Title: LRRC47 (Leucine rich repeat containing 47), Bos taurus

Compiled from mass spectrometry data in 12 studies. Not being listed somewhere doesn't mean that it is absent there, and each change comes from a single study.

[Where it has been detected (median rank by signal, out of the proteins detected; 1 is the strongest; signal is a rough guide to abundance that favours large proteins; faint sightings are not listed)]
* granulosa cells: rank 1000 of 4100 (1 study)
* 8-12 cell embryo: rank 660 of 1600 (1 study)
* kidney: rank 1200 of 5200 (1 study)
* arcuate nucleus: rank 1200 of 4300 (1 study)
* testis: rank 1300 of 4400 (1 study)
* rumen epithelium: rank 1100 of 3000 (1 study)
* blastocyst: rank 990 of 2200 (2 studies, 590 to 1400)
* anterior pituitary: rank 1300 of 3800 (1 study)
* myoblasts: rank 1700 of 4800 (1 study)
* MDBK cells (Bos taurus with Caprine alphaherpesvirus 1): rank 1500 of 3100 (1 study)
* MDBK cells: rank 1500 of 3100 (1 study)

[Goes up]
* blastocyst vs 8-12 cell stage, in pools of 4 in vivo-developed embryos from Holstein donor cows: 4.4-fold (n=4)

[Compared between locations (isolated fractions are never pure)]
* outer cortex region 1 vs outer cortex region 2, in insoluble fraction of lens cortex fiber cells from bovine lenses: 6.5-fold higher (n=4)